Title: Metabolites in spent culture medium of wild-type Veillonella parvula SKV38, positive-mode HILIC

Veillonella parvula is an anaerobic gut and oral bacterium that ferments lactate and can use nitrate, and it has been linked to inflammatory bowel disease. The wild-type SKV38 strain was grown without any drug in a complex yeast extract and casitone medium with nitrate. Cell-free supernatant was collected at mid-exponential phase and profiled by hydrophilic interaction liquid chromatography–mass spectrometry in positive ion mode.

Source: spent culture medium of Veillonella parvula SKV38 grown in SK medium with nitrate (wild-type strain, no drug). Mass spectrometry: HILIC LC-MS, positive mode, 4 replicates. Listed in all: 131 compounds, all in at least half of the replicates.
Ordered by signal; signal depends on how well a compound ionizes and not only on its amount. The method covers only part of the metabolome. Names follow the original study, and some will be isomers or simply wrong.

1. Phenylalanine
2. Leucine
3. Isoleucine
4. Tryptophan
5. Valine
6. Tyrosine
7. Spermidine
8. ADMA
9. Adenosine
10. Phosphocholine
11. Glycerophosphocholine
12. GABA
13. Betaine
14. Arginine
15. SDMA
16. Lysine
17. N-Acetylmethionine
18. Proline
19. Methionine
20. Choline
21. 1-Methylhistidine
22. Histidine
23. Guanosine
24. Pantothenic acid
25. 4-Pyridoxic acid
26. Thiamine
27. N6,N6,N6-Trimethyllysine
28. N1-Acetylspermine
29. Cytidine
30. Nicotinuric acid
31. Asparagine
32. 3-Methylhistidine
33. Inosine
34. Alanine
35. Imidazoleacetic acid
36. 7-Methylguanine
37. Methionine sulfoxide
38. Citrulline
39. Creatinine
40. Leu-Gly
41. Pyridoxine
42. 3-Methoxyanthranilic acid
43. Pyroglutamic acid
44. N6,N6-Dimethyllysine
45. Threonine
46. Pseudouridine
47. Glutamic acid
48. N6-Acetyllysine
49. 2'-Deoxyadenosine
50. Pipecolic acid
51. Pterin
52. Dethiobiotin
53. Serine
54. Xanthosine
55. Trigonelline
56. Carnitine
57. NMMA
58. N1-Acetylspermidine
59. N-Acetylornithine
60. Cytosine
61. 4-Acetamidobutanoic acid
62. Ornithine
63. Glu-Lys
64. N2,N2-Dimethylguanosine
65. Glutamine
66. 5-Hydroxytryptophan
67. N6-Methyllysine
68. Putrescine
69. 1-Methylguanosine
70. N-alpha-Acetylarginine
71. N-Acetylputrescine
72. Histidinol
73. Glycine
74. Gamma-butyrobetaine
75. Anthranilic acid
76. 5-Methylcytidine
77. N-Acetylleucine
78. N-Acetylphenylalanine
79. N-Acetylhistidine
80. O-Succinyl-homoserine
81. 3-Methoxytyramine
82. 2'-Deoxycytidine
83. N1-Methyl-2-pyridone-5-carboxamide
84. N-Acetylglutamine
85. N-Acetylgalactosamine
86. 2-Methylguanosine
87. Urocanic acid
88. S-Adenosylhomocysteine
89. Acetylcholine
90. N-Acetylalanine
91. N-Acetyltryptophan
92. Thymidine
93. Taurine
94. Agmatine
95. Cadaverine
96. Proline betaine
97. Tyramine
98. Homoarginine
99. CAR 2:0
100. Tryptamine
101. 5'-Methylthioadenosine
102. Homocitrulline
103. Pro-Gly
104. N-Acetylserine
105. Creatine
106. 4-Guanidinobutanoic acid
107. Guanidinoacetic acid
108. 5-Methylcytosine
109. Phenylacetylglutamine
110. Hippuric acid
111. Xanthine
112. Ectoine
113. Histamine
114. N-Carbamoyl-beta-alanine
115. N-Acetylaspartic acid
116. Dimethylglycine
117. Aspartic acid
118. 5-Methoxytryptophol
119. CAR 3:0
120. Hydroxyproline
121. Kynurenic acid
122. Serotonin
123. S-Methylcysteine S-oxide
124. Myristoleic acid
125. Nicotinamide
126. Nicotinic acid
127. Cyclohexylamine
128. Linoleoyl ethanolamide
129. 5-Hydroxytryptophol
130. Indole-3-acetamide
131. Methylguanidine

Free amino acids, led by phenylalanine, leucine, isoleucine, tryptophan and valine, top the list, which fits a medium built on casein and yeast hydrolysates. Spent medium mixes what is left of the medium with what the bacteria release, and signal intensity is not comparable across different compounds.